**Neurospora crassa un-25 – 60S ribosomal protein L13**

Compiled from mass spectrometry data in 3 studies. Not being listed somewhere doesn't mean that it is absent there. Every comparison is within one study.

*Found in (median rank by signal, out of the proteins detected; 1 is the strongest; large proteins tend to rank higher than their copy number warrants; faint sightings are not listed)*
- cultured cells  rank 160 of 3200 (2 studies, 46 to 260)
- mycelium  rank 180 of 3600 (1 study)
- conidia  rank 390 of 3600 (1 study)